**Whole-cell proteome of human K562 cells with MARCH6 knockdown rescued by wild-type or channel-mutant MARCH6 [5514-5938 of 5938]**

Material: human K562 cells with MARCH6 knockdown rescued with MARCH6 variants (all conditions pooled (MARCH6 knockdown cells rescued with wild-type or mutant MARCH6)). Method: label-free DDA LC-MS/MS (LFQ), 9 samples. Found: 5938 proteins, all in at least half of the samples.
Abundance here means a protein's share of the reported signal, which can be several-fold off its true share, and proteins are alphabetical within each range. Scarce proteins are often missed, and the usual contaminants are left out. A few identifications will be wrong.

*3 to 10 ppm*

| gene | accession | name |
| --- | --- | --- |
| ABL2 | P42684 | Tyrosine-protein kinase ABL2 |
| ACTR8 | Q9H981 | Actin-related protein 8 |
| ADAMTSL4 | Q6UY14 | ADAMTS-like protein 4 |
| AEBP2 | Q6ZN18 | Zinc finger protein AEBP2 |
| AFF1 | P51825 | AF4/FMR2 family member 1 |
| AGO1 | Q9UL18 | Protein argonaute-1 |
| AGPAT4 | Q9NRZ5 | 1-acyl-sn-glycerol-3-phosphate acyltransferase delta |
| AIF1 | P55008 | Allograft inflammatory factor 1 |
| AKAP11 | Q9UKA4 | A-kinase anchor protein 11 |
| ALDH6A1 | Q02252 | Methylmalonate-semialdehyde/malonate-semialdehyde dehydrogenase [acylating], mitochondrial |
| AMBRA1 | Q9C0C7 | Activating molecule in BECN1-regulated autophagy protein 1 |
| AMOTL1 | Q8IY63 | Angiomotin-like protein 1 |
| ANKRD11 | Q6UB99 | Ankyrin repeat domain-containing protein 11 |
| ANXA3 | P12429 | Annexin A3 |
| AP4B1 | Q9Y6B7 | AP-4 complex subunit beta-1 |
| AP5S1 | Q9NUS5 | AP-5 complex subunit sigma-1 |
| AP5Z1 | O43299 | AP-5 complex subunit zeta-1 |
| APAF1 | O14727 | Apoptotic protease-activating factor 1 |
| ARHGAP12 | Q8IWW6 | Rho GTPase-activating protein 12 |
| ARHGAP25 | P42331 | Rho GTPase-activating protein 25 |
| ARHGAP45 | Q92619 | Rho GTPase-activating protein 45 |
| ARRDC1 | Q8N5I2 | Arrestin domain-containing protein 1 |
| ARVCF | O00192 | Splicing regulator ARVCF |
| ASAP1 | Q9ULH1 | Arf-GAP with SH3 domain, ANK repeat and PH domain-containing protein 1 |
| ASXL1 | Q8IXJ9 | Polycomb group protein ASXL1 |
| ATAD2B | Q9ULI0 | ATPase family AAA domain-containing protein 2B |
| ATAD5 | Q96QE3 | ATPase family AAA domain-containing protein 5 |
| ATE1 | O95260 | Arginyl-tRNA--protein transferase 1 |
| ATG2B | Q96BY7 | Autophagy-related protein 2 homolog B |
| ATP7B | P35670 | Copper-transporting ATPase 2 |
| ATRIP | Q8WXE1 | ATR-interacting protein |
| ATXN7L3 | Q14CW9 | Ataxin-7-like protein 3 |
| BACC1 | Q8IXM2 | BPTF-associated chromatin complex component 1 |
| BCORL1 | Q5H9F3 | BCL-6 corepressor-like protein 1 |
| BEND3 | Q5T5X7 | BEN domain-containing protein 3 |
| BIRC2 | Q13490 | Baculoviral IAP repeat-containing protein 2 |
| BRCA1 | P38398 | Breast cancer type 1 susceptibility protein |
| BRD1 | O95696 | Bromodomain-containing protein 1 |
| BRF1 | Q92994 | Transcription factor IIIB 90 kDa subunit |
| C2CD2 | Q9Y426 | C2 domain-containing protein 2 |
| C8orf76/ZHX1-C8orf76 | Q96K31 | Uncharacterized protein C8orf76 |
| CABIN1 | Q9Y6J0 | Calcineurin-binding protein cabin-1 |
| CAMK1 | Q14012 | Calcium/calmodulin-dependent protein kinase type 1 |
| CAMKK2 | Q96RR4 | Calcium/calmodulin-dependent protein kinase kinase 2 |
| CARD6 | Q9BX69 | Caspase recruitment domain-containing protein 6 |
| CCDC28A | Q8IWP9 | Coiled-coil domain-containing protein 28A |
| CCNT2 | O60583 | Cyclin-T2 |
| CCNYL1 | Q8N7R7 | Cyclin-Y-like protein 1 |
| CDT1 | Q9H211 | DNA replication factor Cdt1 |
| CENPL | Q8N0S6 | Centromere protein L |
| CENPT | Q96BT3 | Centromere protein T |
| CEP120 | Q8N960 | Centrosomal protein of 120 kDa |
| CEP72 | Q9P209 | Centrosomal protein of 72 kDa |
| CEP76 | Q8TAP6 | Centrosomal protein of 76 kDa |
| CETN3 | O15182 | Centrin-3 |
| CKAP2L | Q8IYA6 | Cytoskeleton-associated protein 2-like |
| CLK2 | P49760 | Dual specificity protein kinase CLK2 |
| CMTM6 | Q9NX76 | CKLF-like MARVEL transmembrane domain-containing protein 6 |
| CMTR2 | Q8IYT2 | Cap-specific mRNA (nucleoside-2'-O-)-methyltransferase 2 |
| CNIH1 | O95406 | Protein cornichon homolog 1 |
| CNNM4 | Q6P4Q7 | Metal transporter CNNM4 |
| COA4 | Q9NYJ1 | Cytochrome c oxidase assembly factor 4 homolog, mitochondrial |
| COQ6 | Q9Y2Z9 | Ubiquinone biosynthesis monooxygenase COQ6, mitochondrial |
| CRELD2 | Q6UXH1 | Protein disulfide isomerase CRELD2 |
| CSPP1 | Q1MSJ5 | Centrosome and spindle pole-associated protein 1 |
| CST3 | P01034 | Cystatin-C |
| CTSS | P25774 | Cathepsin S |
| CUL7 | Q14999 | Cullin-7 |
| CWF19L2 | Q2TBE0 | CWF19-like protein 2 |
| CYB5R4 | Q7L1T6 | Cytochrome b5 reductase 4 |
| D2HGDH | Q8N465 | D-2-hydroxyglutarate dehydrogenase, mitochondrial |
| DAGLB | Q8NCG7 | Diacylglycerol lipase-beta |
| DAPK3 | O43293 | Death-associated protein kinase 3 |
| DBF4 | Q9UBU7 | Protein DBF4 homolog A |
| DEPDC7 | Q96QD5 | DEP domain-containing protein 7 |
| DGCR6L/DGCR6 | Q9BY27 | Protein DGCR6L |
| DGKQ | P52824 | Diacylglycerol kinase theta |
| DHX32 | Q7L7V1 | Putative pre-mRNA-splicing factor ATP-dependent RNA helicase DHX32 |
| DHX35 | Q9H5Z1 | Probable ATP-dependent RNA helicase DHX35 |
| DNAJC16 | Q9Y2G8 | DnaJ homolog subfamily C member 16 |
| DNAJC24 | Q6P3W2 | DnaJ homolog subfamily C member 24 |
| DNTTIP1 | Q9H147 | Deoxynucleotidyltransferase terminal-interacting protein 1 |
| DOCK2 | Q92608 | Dedicator of cytokinesis protein 2 |
| DONSON | Q9NYP3 | Protein downstream neighbor of Son |
| DOT1L | Q8TEK3 | Histone-lysine N-methyltransferase, H3 lysine-79 specific |
| DUS4L | O95620 | tRNA-dihydrouridine(20a/20b) synthase [NAD(P)+]-like |
| DYNC2I1 | Q8WVS4 | Cytoplasmic dynein 2 intermediate chain 1 |
| E4F1 | Q66K89 | Transcription factor E4F1 |
| ECM1 | Q16610 | Extracellular matrix protein 1 |
| EGR1 | P18146 | Early growth response protein 1 |
| EP300 | Q09472 | Histone acetyltransferase p300 |
| EPB41L5 | Q9HCM4 | Band 4.1-like protein 5 |
| EPC1 | Q9H2F5 | Enhancer of polycomb homolog 1 |
| EPN2 | O95208 | Epsin-2 |
| ERCC6 | Q03468 | DNA excision repair protein ERCC-6 |
| ERICH1 | Q86X53 | Glutamate-rich protein 1 |
| ESPL1 | Q14674 | Separin |
| ETFRF1 | Q6IPR1 | Electron transfer flavoprotein regulatory factor 1 |
| EVI5 | O60447 | Ecotropic viral integration site 5 protein homolog |
| FAM3A | P98173 | Protein FAM3A |
| FAM78A | Q5JUQ0 | Protein FAM78A |
| FBXO5 | Q9UKT4 | F-box only protein 5 |
| FBXW9 | Q5XUX1 | F-box/WD repeat-containing protein 9 |
| FEM1B | Q9UK73 | Protein fem-1 homolog B |
| FER | P16591 | Tyrosine-protein kinase Fer |
| FHIP2A | Q5W0V3 | FHF complex subunit HOOK interacting protein 2A |
| FNDC3A | Q9Y2H6 | Fibronectin type-III domain-containing protein 3A |
| FNDC3B | Q53EP0 | Fibronectin type III domain-containing protein 3B |
| FNIP1 | Q8TF40 | Folliculin-interacting protein 1 |
| FUCA1 | P04066 | Tissue alpha-L-fucosidase |
| GDAP1 | Q8TB36 | Ganglioside-induced differentiation-associated protein 1 |
| GEN1 | Q17RS7 | Flap endonuclease GEN homolog 1 |
| GGNBP2 | Q9H3C7 | Gametogenetin-binding protein 2 |
| GLIPR2 | Q9H4G4 | Golgi-associated plant pathogenesis-related protein 1 |
| GLRX | P35754 | Glutaredoxin-1 |
| GMIP | Q9P107 | GEM-interacting protein |
| GORAB | Q5T7V8 | RAB6-interacting golgin |
| GPATCH1 | Q9BRR8 | G patch domain-containing protein 1 |
| GPBP1L1 | Q9HC44 | Vasculin-like protein 1 |
| H2AC20/H2AC18 | Q16777 | Histone H2A type 2-C |
| HDAC10 | Q969S8 | Polyamine deacetylase HDAC10 |
| HELLS | Q9NRZ9 | Lymphoid-specific helicase |
| HMGCR | P04035 | 3-hydroxy-3-methylglutaryl-coenzyme A reductase |
| HNMT | P50135 | Histamine N-methyltransferase |
| HOOK2 | Q96ED9 | Protein Hook homolog 2 |
| HSD17B7 | P56937 | 3-keto-steroid reductase/17-beta-hydroxysteroid dehydrogenase 7 |
| ICA1 | Q05084 | Islet cell autoantigen 1 |
| ICE2 | Q659A1 | Little elongation complex subunit 2 |
| ING1 | Q9UK53 | Inhibitor of growth protein 1 |
| ING2 | Q9H160 | Inhibitor of growth protein 2 |
| INPP4A | Q96PE3 | Inositol polyphosphate-4-phosphatase type I A |
| IP6K1 | Q92551 | Inositol hexakisphosphate kinase 1 |
| IQCB1 | Q15051 | IQ calmodulin-binding motif-containing protein 1 |
| IQSEC2 | Q5JU85 | IQ motif and SEC7 domain-containing protein 2 |
| ITPR1 | Q14643 | Inositol 1,4,5-trisphosphate-gated calcium channel ITPR1 |
| JADE1 | Q6IE81 | Protein Jade-1 |
| JAG2 | Q9Y219 | Protein jagged-2 |
| KANSL2 | Q9H9L4 | KAT8 regulatory NSL complex subunit 2 |
| KANSL3 | Q9P2N6 | KAT8 regulatory NSL complex subunit 3 |
| KAT2A | Q92830 | Histone acetyltransferase KAT2A |
| KBTBD4 | Q9NVX7 | Kelch repeat and BTB domain-containing protein 4 |
| KDM5A | P29375 | Lysine-specific demethylase 5A |
| KDM8 | Q8N371 | Bifunctional peptidase and arginyl-hydroxylase JMJD5 |
| KHNYN | O15037 | Protein KHNYN |
| KIAA1191 | Q96A73 | Putative monooxygenase p33MONOX |
| KIF18A | Q8NI77 | Kinesin-like protein KIF18A |
| KLHDC3 | Q9BQ90 | Kelch domain-containing protein 3 |
| KLHDC8B | Q8IXV7 | Kelch domain-containing protein 8B |
| KLHL12 | Q53G59 | Kelch-like protein 12 |
| KLHL26 | Q53HC5 | Kelch-like protein 26 |
| KMT2B | Q9UMN6 | Histone-lysine N-methyltransferase 2B |
| L3MBTL2 | Q969R5 | Lethal(3)malignant brain tumor-like protein 2 |
| LCOR | Q96JN0 | Ligand-dependent corepressor |
| LCP2 | Q13094 | Lymphocyte cytosolic protein 2 |
| LDLRAP1 | Q5SW96 | Low density lipoprotein receptor adapter protein 1 |
| LEF1 | Q9UJU2 | Lymphoid enhancer-binding factor 1 |
| LIN54 | Q6MZP7 | Protein lin-54 homolog |
| LPIN3 | Q9BQK8 | Phosphatidate phosphatase LPIN3 |
| LRCH1 | Q9Y2L9 | Leucine-rich repeat and calponin homology domain-containing protein 1 |
| LRR1 | Q96L50 | Leucine-rich repeat protein 1 |
| LRRC14 | Q15048 | Leucine-rich repeat-containing protein 14 |
| LRRC41 | Q15345 | Leucine-rich repeat-containing protein 41 |
| LRRC42 | Q9Y546 | Leucine-rich repeat-containing protein 42 |
| LTO1 | Q8WV07 | Protein LTO1 homolog |
| MACC1 | Q6ZN28 | Metastasis-associated in colon cancer protein 1 |
| MAGEA1 | P43355 | Melanoma-associated antigen 1 |
| MAGEA3 | P43357 | Melanoma-associated antigen 3 |
| MAN2A2 | P49641 | Alpha-mannosidase 2x |
| MARF1 | Q9Y4F3 | Meiosis regulator and mRNA stability factor 1 |
| MBD1 | Q9UIS9 | Methyl-CpG-binding domain protein 1 |
| MBD4 | O95243 | Methyl-CpG-binding domain protein 4 |
| MBOAT2 | Q6ZWT7 | Membrane-bound glycerophospholipid O-acyltransferase 2 |
| MCL1 | Q07820 | Induced myeloid leukemia cell differentiation protein Mcl-1 |
| MCM10 | Q7L590 | Protein MCM10 homolog |
| MED13 | Q9UHV7 | Mediator of RNA polymerase II transcription subunit 13 |
| MELK | Q14680 | Maternal embryonic leucine zipper kinase |
| METTL17 | Q9H7H0 | Ribosome assembly protein METTL17, mitochondrial |
| METTL21A | Q8WXB1 | Protein N-lysine methyltransferase METTL21A |
| MFF | Q9GZY8 | Mitochondrial fission factor |
| MICALL1 | Q8N3F8 | MICAL-like protein 1 |
| MINDY4 | Q4G0A6 | Probable ubiquitin carboxyl-terminal hydrolase MINDY-4 |
| MLLT10 | P55197 | Protein AF-10 |
| MLX | Q9UH92 | Max-like protein X |
| MMACHC | Q9Y4U1 | Cyanocobalamin reductase / alkylcobalamin dealkylase |
| MOCOS | Q96EN8 | Molybdenum cofactor sulfurase |
| MTERF1 | Q99551 | Transcription termination factor 1, mitochondrial |
| MTERF4 | Q7Z6M4 | Transcription termination factor 4, mitochondrial |
| MTFR1 | Q15390 | Mitochondrial fission regulator 1 |
| MTG2 | Q9H4K7 | Mitochondrial ribosome-associated GTPase 2 |
| MTMR9 | Q96QG7 | Myotubularin-related protein 9 |
| MTRF1L | Q9UGC7 | Peptide chain release factor 1-like, mitochondrial |
| MTRFR | Q9H3J6 | Mitochondrial translation release factor in rescue |
| MYC | P01106 | Myc proto-oncogene protein |
| MYSM1 | Q5VVJ2 | Deubiquitinase MYSM1 |
| N4BP2 | Q86UW6 | NEDD4-binding protein 2 |
| NAT1 | P18440 | Arylamine N-acetyltransferase 1 |
| NAV1 | Q8NEY1 | Neuron navigator 1 |
| NAXD | Q8IW45 | ATP-dependent (S)-NAD(P)H-hydrate dehydratase |
| NCR3LG1 | Q68D85 | Natural cytotoxicity triggering receptor 3 ligand 1 |
| NET1 | Q7Z628 | Neuroepithelial cell-transforming gene 1 protein |
| NFATC1 | O95644 | Nuclear factor of activated T-cells, cytoplasmic 1 |
| NFKBIE | O00221 | NF-kappa-B inhibitor epsilon |
| NFRKB | Q6P4R8 | Nuclear factor related to kappa-B-binding protein |
| NNMT | P40261 | Nicotinamide N-methyltransferase |
| NPRL3 | Q12980 | GATOR1 complex protein NPRL3 |
| NR2F6 | P10588 | Nuclear receptor subfamily 2 group F member 6 |
| NR3C1 | P04150 | Glucocorticoid receptor |
| NRDE2 | Q9H7Z3 | Nuclear exosome regulator NRDE2 |
| NSMAF | Q92636 | Protein FAN |
| NUDT22 | Q9BRQ3 | Uridine diphosphate glucose pyrophosphatase NUDT22 |
| NUFIP1 | Q9UHK0 | FMR1-interacting protein NUFIP1 |
| NUMBL | Q9Y6R0 | Numb-like protein |
| OBI1 | Q5W0B1 | ORC ubiquitin ligase 1 |
| ORMDL2 | Q53FV1 | ORM1-like protein 2 |
| ORMDL3 | Q8N138 | ORM1-like protein 3 |
| OSBP2 | Q969R2 | Oxysterol-binding protein 2 |
| OSBPL6 | Q9BZF3 | Oxysterol-binding protein-related protein 6 |
| OSTM1 | Q86WC4 | Osteopetrosis-associated transmembrane protein 1 |
| PABIR1 | Q96E09 | PPP2R1A-PPP2R2A-interacting phosphatase regulator 1 |
| PAN3 | Q58A45 | PAN2-PAN3 deadenylation complex subunit PAN3 |
| PANK3 | Q9H999 | Pantothenate kinase 3 |
| PAPOLG | Q9BWT3 | Poly(A) polymerase gamma |
| PARD3 | Q8TEW0 | Partitioning defective 3 homolog |
| PASK | Q96RG2 | PAS domain-containing serine/threonine-protein kinase |
| PCSK9 | Q8NBP7 | Proprotein convertase subtilisin/kexin type 9 |
| PDZD8 | Q8NEN9 | PDZ domain-containing protein 8 |
| PECAM1 | P16284 | Platelet endothelial cell adhesion molecule |
| PEX13 | Q92968 | Peroxisomal membrane protein PEX13 |
| PEX16 | Q9Y5Y5 | Peroxisomal membrane protein PEX16 |
| PGM2L1 | Q6PCE3 | Glucose 1,6-bisphosphate synthase |
| PGS1 | Q32NB8 | CDP-diacylglycerol--glycerol-3-phosphate 3-phosphatidyltransferase, mitochondrial |
| PHF21A | Q96BD5 | PHD finger protein 21A |
| PHRF1 | Q9P1Y6 | PHD and RING finger domain-containing protein 1 |
| PI4K2B | Q8TCG2 | Phosphatidylinositol 4-kinase type 2-beta |
| PIAS2 | O75928 | E3 SUMO-protein ligase PIAS2 |
| PICK1 | Q9NRD5 | PRKCA-binding protein |
| PIK3CA | P42336 | Phosphatidylinositol 4,5-bisphosphate 3-kinase catalytic subunit alpha isoform |
| PIKFYVE | Q9Y2I7 | 1-phosphatidylinositol 3-phosphate 5-kinase |
| PIP5K1A | Q99755 | Phosphatidylinositol 4-phosphate 5-kinase type-1 alpha |
| PKN3 | Q6P5Z2 | Serine/threonine-protein kinase N3 |
| PKP2 | Q99959 | Plakophilin-2 |
| PLEKHG4 | Q58EX7 | Puratrophin-1 |
| PM20D2 | Q8IYS1 | Xaa-Arg dipeptidase |
| PNPLA6 | Q8IY17 | Patatin-like phospholipase domain-containing protein 6 |
| POC5 | Q8NA72 | Centrosomal protein POC5 |
| POGK | Q9P215 | Pogo transposable element with KRAB domain |
| POLR3H | Q9Y535 | DNA-directed RNA polymerase III subunit RPC8 |
| POMGNT2 | Q8NAT1 | Protein O-linked-mannose beta-1,4-N-acetylglucosaminyltransferase 2 |
| POMK | Q9H5K3 | Protein O-mannose kinase |
| PPP1R12C | Q9BZL4 | Protein phosphatase 1 regulatory subunit 12C |
| PPP1R21 | Q6ZMI0 | Protein phosphatase 1 regulatory subunit 21 |
| PRR11 | Q96HE9 | Proline-rich protein 11 |
| PSD4 | Q8NDX1 | PH and SEC7 domain-containing protein 4 |
| PTGS1 | P23219 | Prostaglandin G/H synthase 1 |
| PTPRS | Q13332 | Receptor-type tyrosine-protein phosphatase S |
| PTS | Q03393 | 6-pyruvoyl tetrahydrobiopterin synthase |
| PVR | P15151 | Poliovirus receptor |
| PXMP4 | Q9Y6I8 | Peroxisomal membrane protein 4 |
| RAB2B | Q8WUD1 | Ras-related protein Rab-2B |
| RAB43 | Q86YS6 | Ras-related protein Rab-43 |
| RAD17 | O75943 | Cell cycle checkpoint protein RAD17 |
| RAD54B | Q9Y620 | DNA repair and recombination protein RAD54B |
| RALGAPA1 | Q6GYQ0 | Ral GTPase-activating protein subunit alpha-1 |
| RAP1GAP | P47736 | Rap1 GTPase-activating protein 1 |
| RCHY1 | Q96PM5 | RING finger and CHY zinc finger domain-containing protein 1 |
| RECQL4 | O94761 | ATP-dependent DNA helicase Q4 |
| RELCH | Q9P260 | RAB11-binding protein RELCH |
| RENBP | P51606 | N-acylglucosamine 2-epimerase |
| RERE | Q9P2R6 | Arginine-glutamic acid dipeptide repeats protein |
| RESF1 | Q9HCM1 | Retroelement silencing factor 1 |
| RFWD3 | Q6PCD5 | E3 ubiquitin-protein ligase RFWD3 |
| RHOBTB3 | O94955 | Rho-related BTB domain-containing protein 3 |
| RIPK2 | O43353 | Receptor-interacting serine/threonine-protein kinase 2 |
| RIPOR1 | Q6ZS17 | Rho family-interacting cell polarization regulator 1 |
| RLF | Q13129 | Zinc finger protein Rlf |
| RNF115 | Q9Y4L5 | E3 ubiquitin-protein ligase RNF115 |
| RNF138 | Q8WVD3 | E3 ubiquitin-protein ligase RNF138 |
| RNF149 | Q8NC42 | E3 ubiquitin-protein ligase RNF149 |
| RNF169 | Q8NCN4 | E3 ubiquitin-protein ligase RNF169 |
| RPP25 | Q9BUL9 | Ribonuclease P protein subunit p25 |
| RRAS | P10301 | Ras-related protein R-Ras |
| RXRA/RXRG | P19793 | Retinoic acid receptor RXR-alpha |
| SAC3D1 | A6NKF1 | SAC3 domain-containing protein 1 |
| SARG | Q9BW04 | Specifically androgen-regulated gene protein |
| SBF1 | O95248 | Myotubularin-related protein 5 |
| SCLT1 | Q96NL6 | Sodium channel and clathrin linker 1 |
| SCNM1 | Q9BWG6 | Sodium channel modifier 1 |
| SEC22A | Q96IW7 | Vesicle-trafficking protein SEC22a |
| SENP5 | Q96HI0 | Sentrin-specific protease 5 |
| SENP6 | Q9GZR1 | Sentrin-specific protease 6 |
| SETD1B | Q9UPS6 | Histone-lysine N-methyltransferase SETD1B |
| SETX | Q7Z333 | Probable helicase senataxin |
| SFT2D3 | Q587I9 | Vesicle transport protein SFT2C |
| SH3GL3 | Q99963 | Endophilin-A3 |
| SHPRH | Q149N8 | E3 ubiquitin-protein ligase SHPRH |
| SHROOM1 | Q2M3G4 | Protein Shroom1 |
| SINHCAF | Q9NP50 | SIN3-HDAC complex-associated factor |
| SIRT3 | Q9NTG7 | NAD-dependent protein deacetylase sirtuin-3, mitochondrial |
| SKI | P12755 | Ski oncogene |
| SKIC2 | Q15477 | Superkiller complex protein 2 |
| SLC12A4 | Q9UP95 | Solute carrier family 12 member 4 |
| SLC12A9 | Q9BXP2 | Solute carrier family 12 member 9 |
| SLC15A4 | Q8N697 | Solute carrier family 15 member 4 |
| SLC25A14 | O95258 | Brain mitochondrial carrier protein 1 |
| SLC25A38 | Q96DW6 | Mitochondrial glycine transporter |
| SLC25A46 | Q96AG3 | Mitochondrial outer membrane protein SLC25A46 |
| SLC25A51/SLC25A52 | Q9H1U9 | Mitochondrial nicotinamide adenine dinucleotide transporter SLC25A51 |
| SLC29A2 | Q14542 | Equilibrative nucleoside transporter 2 |
| SLC4A7 | Q9Y6M7 | Sodium bicarbonate cotransporter 3 |
| SNCA | P37840 | Alpha-synuclein |
| SNIP1 | Q8TAD8 | Smad nuclear-interacting protein 1 |
| SNX4 | O95219 | Sorting nexin-4 |
| SP2 | Q02086 | Transcription factor Sp2 |
| SPECC1L | Q69YQ0 | Cytospin-A |
| SPIN1/SPIN3 | Q9Y657 | Spindlin-1 |
| SPRY4 | Q9C004 | Protein sprouty homolog 4 |
| SRR | Q9GZT4 | Serine racemase |
| SS18L2 | Q9UHA2 | SS18-like protein 2 |
| SSBP4 | Q9BWG4 | Single-stranded DNA-binding protein 4 |
| STAG1 | Q8WVM7 | Cohesin subunit SA-1 |
| STIL | Q15468 | SCL-interrupting locus protein |
| STK11IP | Q8N1F8 | Serine/threonine-protein kinase 11-interacting protein |
| STK25 | O00506 | Serine/threonine-protein kinase 25 |
| STRADA | Q7RTN6 | STE20-related kinase adapter protein alpha |
| SUDS3 | Q9H7L9 | Sin3 histone deacetylase corepressor complex component SDS3 |
| SUPT20H | Q8NEM7 | Transcription factor SPT20 homolog |
| SYTL4 | Q96C24 | Synaptotagmin-like protein 4 |
| TADA2B | Q86TJ2 | Transcriptional adapter 2-beta |
| TANK | Q92844 | TRAF family member-associated NF-kappa-B activator |
| TAOK1 | Q7L7X3 | Serine/threonine-protein kinase TAO1 |
| TAOK2 | Q9UL54 | Serine/threonine-protein kinase TAO2 |
| TAPBP | O15533 | Tapasin |
| TASOR2 | Q5VWN6 | Protein TASOR 2 |
| TBC1D14 | Q9P2M4 | TBC1 domain family member 14 |
| TBC1D17 | Q9HA65 | TBC1 domain family member 17 |
| TBC1D22B | Q9NU19 | TBC1 domain family member 22B |
| TBC1D7 | Q9P0N9 | TBC1 domain family member 7 |
| TEDC1 | Q86SX3 | Tubulin epsilon and delta complex protein 1 |
| TEPSIN | Q96N21 | AP-4 complex accessory subunit Tepsin |
| TGFBR3 | Q03167 | Transforming growth factor beta receptor type 3 |
| TMEM50B | P56557 | Transmembrane protein 50B |
| TMLHE | Q9NVH6 | Trimethyllysine dioxygenase, mitochondrial |
| TNFAIP2 | Q03169 | Tumor necrosis factor alpha-induced protein 2 |
| TNRC6A | Q8NDV7 | Trinucleotide repeat-containing gene 6A protein |
| TOMM40L | Q969M1 | Mitochondrial import receptor subunit TOM40B |
| TRAPPC9 | Q96Q05 | Trafficking protein particle complex subunit 9 |
| TRIM41 | Q8WV44 | E3 ubiquitin-protein ligase TRIM41 |
| TRIM44 | Q96DX7 | Tripartite motif-containing protein 44 |
| TRIM58 | Q8NG06 | E3 ubiquitin-protein ligase TRIM58 |
| TROAP | Q12815 | Tastin |
| TSEN2 | Q8NCE0 | tRNA-splicing endonuclease subunit Sen2 |
| TTF1 | Q15361 | Transcription termination factor 1 |
| TUBB4A | P04350 | Tubulin beta-4A chain |
| TUBD1 | Q9UJT1 | Tubulin delta chain |
| TUBGCP6 | Q96RT7 | Gamma-tubulin complex component 6 |
| TWNK | Q96RR1 | Twinkle mtDNA helicase |
| UBE3D | Q7Z6J8 | E3 ubiquitin-protein ligase E3D |
| ULK3 | Q6PHR2 | Serine/threonine-protein kinase ULK3 |
| UNG | P13051 | Uracil-DNA glycosylase |
| URGCP | Q8TCY9 | Up-regulator of cell proliferation |
| USP38 | Q8NB14 | Ubiquitin carboxyl-terminal hydrolase 38 |
| USP40 | Q9NVE5 | Ubiquitin carboxyl-terminal hydrolase 40 |
| UVRAG | Q9P2Y5 | UV radiation resistance-associated gene protein |
| VPS13D | Q5THJ4 | Intermembrane lipid transfer protein VPS13D |
| VPS37B | Q9H9H4 | Vacuolar protein sorting-associated protein 37B |
| WASL | O00401 | Actin nucleation-promoting factor WASL |
| WDR35 | Q9P2L0 | WD repeat-containing protein 35 |
| WDTC1 | Q8N5D0 | WD and tetratricopeptide repeats protein 1 |
| WNK4 | Q96J92 | Serine/threonine-protein kinase WNK4 |
| WT1 | P19544 | Wilms tumor protein |
| YEATS2 | Q9ULM3 | YEATS domain-containing protein 2 |
| ZBTB33 | Q86T24 | Transcriptional regulator Kaiso |
| ZC3H12A | Q5D1E8 | Endoribonuclease ZC3H12A |
| ZCRB1 | Q8TBF4 | Zinc finger CCHC-type and RNA-binding motif-containing protein 1 |
| ZGPAT | Q8N5A5 | Zinc finger CCCH-type with G patch domain-containing protein |
| ZKSCAN4 | Q969J2 | Zinc finger protein with KRAB and SCAN domains 4 |
| ZNF121 | P58317 | Zinc finger protein 121 |
| ZNF148 | Q9UQR1 | Zinc finger protein 148 |
| ZNF217 | O75362 | Zinc finger protein 217 |
| ZNF239 | Q16600 | Zinc finger protein 239 |
| ZNF512B | Q96KM6 | Zinc finger protein 512B |
| ZNF629 | Q9UEG4 | Zinc finger protein 629 |
| ZNF644 | Q9H582 | Zinc finger protein 644 |
| ZNF768 | Q9H5H4 | Zinc finger protein 768 |
| ZNF770 | Q6IQ21 | Zinc finger protein 770 |
| ZNF845 | Q96IR2 | Zinc finger protein 845 |
| ZNRF2 | Q8NHG8 | E3 ubiquitin-protein ligase ZNRF2 |
| ZZEF1 | O43149 | Zinc finger ZZ-type and EF-hand domain-containing protein 1 |

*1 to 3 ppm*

| symbol | accession | protein |
| --- | --- | --- |
| ACSS1 | Q9NUB1 | Acetyl-coenzyme A synthetase 2-like, mitochondrial |
| C3orf33 | Q6P1S2 | Protein C3orf33 |
| CARS2 | Q9HA77 | Probable cysteine--tRNA ligase, mitochondrial |
| CENPP | Q6IPU0 | Centromere protein P |
| CNN1 | P51911 | Calponin-1 |
| CPS1 | P31327 | Carbamoyl-phosphate synthase [ammonia], mitochondrial |
| DENND4B | O75064 | DENN domain-containing protein 4B |
| DTX2 | Q86UW9 | Probable E3 ubiquitin-protein ligase DTX2 |
| ELMO2 | Q96JJ3 | Engulfment and cell motility protein 2 |
| ENPP3 | O14638 | Ectonucleotide pyrophosphatase/phosphodiesterase family member 3 |
| FBXO46 | Q6PJ61 | F-box only protein 46 |
| FLYWCH1 | Q4VC44 | FLYWCH-type zinc finger-containing protein 1 |
| GARRE1 | O15063 | Granule associated Rac and RHOG effector protein 1 |
| GIGYF1 | O75420 | GRB10-interacting GYF protein 1 |
| KIFC3 | Q9BVG8 | Kinesin-like protein KIFC3 |
| KPNA5 | O15131 | Importin subunit alpha-6 |
| LRRC8C/LRRC8E | Q8TDW0 | Volume-regulated anion channel subunit LRRC8C |
| MNT | Q99583 | Max-binding protein MNT |
| NEK2 | P51955 | Serine/threonine-protein kinase Nek2 |
| PDE3B | Q13370 | cGMP-inhibited 3',5'-cyclic phosphodiesterase 3B |
| PIK3CD | O00329 | Phosphatidylinositol 4,5-bisphosphate 3-kinase catalytic subunit delta isoform |
| RPUSD1 | Q9UJJ7 | RNA pseudouridylate synthase domain-containing protein 1 |
| RRN3/RRN3P2 | Q9NYV6 | RNA polymerase I-specific transcription initiation factor RRN3 |
| SLC4A1 | P02730 | Band 3 anion transport protein |
| STARD4 | Q96DR4 | StAR-related lipid transfer protein 4 |
| STYX | Q8WUJ0 | Serine/threonine/tyrosine-interacting protein |
| SUFU | Q9UMX1 | Suppressor of fused homolog |
| SYNJ1 | O43426 | Synaptojanin-1 |
| TAF11 | Q15544 | Transcription initiation factor TFIID subunit 11 |
| TAF1C | Q15572 | TATA box-binding protein-associated factor RNA polymerase I subunit C |
| TRAPPC10 | P48553 | Trafficking protein particle complex subunit 10 |
| TRPM7 | Q96QT4 | Transient receptor potential cation channel subfamily M member 7 |
| TTC12 | Q9H892 | Tetratricopeptide repeat protein 12 |
| UXS1 | Q8NBZ7 | UDP-glucuronic acid decarboxylase 1 |
| WIPF3 | A6NGB9 | WAS/WASL-interacting protein family member 3 |
| ZNF813/ZNF761/ZNF525 | Q6ZN06 | Zinc finger protein 813 |

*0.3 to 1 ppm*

| gene name | accession | description |
| --- | --- | --- |
| FN1 | P02751 | Fibronectin |